## Bile acid composition of plasma from high-fat-fed control mice after sham surgery

Bile acids were measured by targeted LC-MS/MS in blood plasma from male control mice that had been kept on a 60% high-fat diet and given a sham operation. These mice are the reference group for a study of vertical sleeve gastrectomy and intestinal Fgf15, an ileal hormone that signals to the liver to restrain bile acid synthesis.

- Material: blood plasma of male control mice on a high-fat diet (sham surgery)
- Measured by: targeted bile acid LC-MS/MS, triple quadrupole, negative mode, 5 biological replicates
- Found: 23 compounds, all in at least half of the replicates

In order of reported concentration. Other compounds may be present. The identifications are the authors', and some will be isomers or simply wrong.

- Tauro-alpha-muricholic acid
- Taurocholic acid
- Cholic acid
- Deoxycholic acid
- Chenodeoxycholic acid
- beta-Muricholic acid
- omega-Muricholic acid
- Taurodeoxycholic acid
- Lithocholic acid
- alpha-Muricholic acid
- Tauroursodeoxycholic acid
- Glycolithocholic acid
- Ursodeoxycholic acid
- Taurohyodeoxycholic acid
- Hyocholic acid
- Glycocholic acid
- Tauro-gamma-muricholic acid
- Taurochenodeoxycholic acid
- Taurolithocholic acid
- Glycochenodeoxycholic acid
- Glycoursodeoxycholic acid
- Glycodeoxycholic acid
- Glycohyodeoxycholic acid

Tauro-alpha-muricholic acid is the most abundant bile acid, followed by taurocholic and cholic acid, and taurine conjugates far outweigh glycine conjugates, as expected for mice. Muricholic acids are made by rodent liver and are scarce in humans. Tauro-beta-muricholic acid, usually a major mouse bile acid, was not part of the panel.